**LDBPK_111050 – Pretranslocation protein, alpha subunit, putative in Leishmania donovani [E9BAU3]**

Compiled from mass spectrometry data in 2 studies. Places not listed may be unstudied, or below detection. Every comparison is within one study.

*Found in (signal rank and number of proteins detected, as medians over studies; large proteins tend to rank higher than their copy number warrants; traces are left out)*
cultured cells	#730 of 5800 (2 studies, 420 to 1000)
axenic amastigotes	#1100 of 2500 (1 study)

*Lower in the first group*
Leishmania donovani spermidine synthase deletion (del-spdsyn) promastigotes | 48 h spermidine starvation vs spermidine-supplemented 0 h | 1.4x (n=3)